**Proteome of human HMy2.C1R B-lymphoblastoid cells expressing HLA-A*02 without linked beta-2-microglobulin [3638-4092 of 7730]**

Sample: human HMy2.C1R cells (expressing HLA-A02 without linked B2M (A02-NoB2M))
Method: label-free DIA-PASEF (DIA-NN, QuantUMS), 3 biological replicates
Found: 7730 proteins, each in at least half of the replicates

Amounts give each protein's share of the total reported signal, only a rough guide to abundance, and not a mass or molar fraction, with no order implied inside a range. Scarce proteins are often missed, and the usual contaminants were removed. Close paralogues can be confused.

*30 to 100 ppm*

AAK1
ABCB7
ABRAXAS1
ABT1
ACAA1
ACBD5
ACOX3
ACSS2
ACYP2
AFTPH
AGMAT
AHDC1
AKAP17A
AKT2
ALAD
ALDH2
ALKBH5
AMDHD2
ANAPC1
ANAPC2
ANAPC4
AP1S2
AP3S2
APOBEC3D
APOL3
ARID2
ARIH1
ARMH3
ASAH1
ASDURF
ATE1
ATG5
ATP6V1D
ATP8A1
ATR
BAG1
BAG5
BECN1
BIRC6
BRD3
C11orf68
C1orf122
C3
CBLL1
CBX8
CCDC167
CCDC22
CCDC51
CCDC90B
CCDC93
CCNT1
CDAN1
CDC26
CDC27
CDC37L1
CDK7
CDS2
CENPC
CENPM
CENPV
CEP41
CFAP298
CFDP1
CHD1
CHD1L
CHI3L2
CHMP1B
CHP1
CLEC11A
CMTR1
CNNM3
CNOT4
CNOT6L
COG6
COMMD1
COQ5
COX7A2L
CRAT
CRELD2
CTBS
CWC25
CYBA
DCP1A
DDX28
DDX55
DDX60
DEF6
DENND11
DERA
DGUOK
DHX33
DHX35
DIDO1
DIP2B
DIS3L2
DLG1
DNAJC19
DNMBP
DOCK7
DOK3
DSCC1
DST
DUS3L
DYNLT1
DYRK1A
E2F4
EARS2
ECSIT
EEF1AKMT4
EHD2
EHMT2
ELF1
ELMO2
ELOVL1
ELP2
ELP6
EMC10
ENTPD1
EP300
EPB41L5
ERCC2
ERI1
ERI3
EXOC5
FAM20B
FAM76B
FBXO6
FCGR2B
FCHSD1
FILIP1
FKBP2
FNBP4
FNDC3A
FOCAD
FOXK2
FTH1
GABPB1
GBE1
GCC2
GDAP2
GEMIN4
GEMIN7
GET1
GINS2
GIT2
GLA
GLCCI1
GMIP
GMPR2
GNA11
GNG2
GNL3L
GOLGA5
GPR89A/GPR89B
GRK6
GTF3C1
GTF3C3
GTPBP3
HDDC3
HIF1AN
HOMER3
HOOK3
HSBP1
HSD17B8
HSH2D
HTRA2
IKBKG
INPP5B
INTS13
INTS7
IPO8
IRAG2
IRAK1
KCMF1
KDELR1
KDM2A
KEAP1
KIF21A
KIF21B
KIFBP
KNOP1
KYAT3
LANCL2
LARP4
LAT2
LEMD2
LETMD1
LIG1
LILRB4
LIMS1
LIPA
LNPK
LRIF1
LRRC20
LRSAM1
LSM14B
LSM3
MAN1A1
MAP2K3
MAP2K4
MAPK14
MAPKAPK5
MBD1
MCAT
MCRIP2
MED18
MED20
MED23
MED28
MEF2B
MEN1
METTL2B
MFSD1
MGAT1
MICAL1
MICU2
MLH1
MLLT6
MOCS2
MORC3
MPC1
MPHOSPH6
MPHOSPH8
MPHOSPH9
MRM3
MRPL17
MRPL27
MRPS10
MRPS24
MRPS6
MSTO1
MTIF2
MTR
NARS2
NCEH1
NCK1
NCKAP1
NDE1
NDUFA2
NDUFB11
NDUFB9
NFKBIE
NFS1
NFU1
NFYB
NFYC
NHEJ1
NKAP
NMRAL1
NOM1
NOMO2
NOP9
NRCAM
NRF1
NRM
NSMCE3
NT5C2
NUB1
NUDT16
NUDT9
NUP153
NUP42
OS9
OSBPL2
OXA1L
PBK
PBRM1
PC
PCCA
PCCB
PCIF1
PCYOX1
PDCD2L
PDCD7
PDPK1
PEX11B
PEX3
PFKFB2
PHF14
PHIP
PHKG2
PI4K2A
PIGO
PINX1
PIP4P1
PITPNM1
PNISR
POLA1
POLR2G
POLR3A
POLR3C
POP7
PPFIA1
PPHLN1
PPM1F
PPP2R5A
PPP4R3A
PRC1
PRIM1
PRIM2
PRKAR1B
PRKCA
PRKCI
PSEN1
PSME3IP1
PSME4
PSMG4
PTGR2
PUM1
PUS3
PYCR3
Q6ZSR9 (Uncharacterized protein FLJ45252)
RAB33A
RABGAP1
RABGEF1
RBM12B
RBM3
RBM33
RBM41
RBPJ
RDH13
RDH14
REXO4
RFX7
RFXANK
RHOF
RIC1
RIC8A
RIF1
RING1
RINT1
RLIG1
RMND1
ROCK2
RPP14
RPP30
RPRD2
RPS19BP1
RPS6KB1
RPS6KB2
RRAS
RRM1
RSF1
RSRC1
RUNX1
SARS2
SBNO1
SCAMP2
SCYL3
SDE2
SELENOO
SETD2
SETD7
SFSWAP
SH2D3C
SHOC2
SIL1
SIPA1
SLC12A2
SLC19A1
SLC35B1
SLU7
SMC5
SNIP1
SNX29
SNX4
SRBD1
SRC
SRFBP1
SRPK2
ST6GAL1
STAM
STARD7
STK11IP
STK3
STRN3
STX5
SURF2
SURF6
SUZ12
SYNE1
SYNE3
SYVN1
TANGO6
TAPBPL
TARBP2
TBC1D5
TEFM
TELO2
TEX264
TFB1M
TFCP2
TGM2
THEMIS
THUMPD3
TIMM10B
TIMM17B
TIMM21
TIMM29
TK1
TMEM38B
TNFAIP2
TNPO2
TOLLIP
TOR1A
TPMT
TRADD
TRAFD1
TRAPPC13
TRAPPC2/TRAPPC2B
TRIM27
TRIM65
TRIO
TRIP11
TRIP4
TRIP6
TRUB1
TSC2
TSC22D3
TSPYL1
TTC9C
TUT1
TWF1
TXNL4A
UBE2A
UBR1
UCKL1
UFSP2
UNC119
UNG
USP3
USP8
VAMP4
VAT1
VPS13A
VPS18
VPS39
VPS51
VPS53
VPS8
WDR26
WDR6
WDR70
WIPI2
XPA
YIPF3
ZC3H7B
ZCCHC3
ZFAND6
ZHX2
ZMAT2
ZNF217
ZNF330
ZNF598
ZNF787